CHLRE_16g668600v5 (PDZ domain-containing protein), Chlamydomonas reinhardtii

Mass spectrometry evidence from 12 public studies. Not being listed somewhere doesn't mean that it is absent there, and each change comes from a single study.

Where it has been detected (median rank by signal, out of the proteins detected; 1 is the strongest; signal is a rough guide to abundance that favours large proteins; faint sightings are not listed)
cultured cells: #1500 of 3200 (10 studies, middle half 1200 to 1800)

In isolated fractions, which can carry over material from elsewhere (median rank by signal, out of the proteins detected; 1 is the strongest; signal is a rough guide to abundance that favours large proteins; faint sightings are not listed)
thylakoids, BN-PAGE gel region: #110 of 820 (1 study)

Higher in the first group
very low CO2 (24 h) vs high CO2, in CP12 deletion mutant [Chlamydomonas reinhardtii CC-4349 cells grown photoautotrophically]: 3.1x (n=6)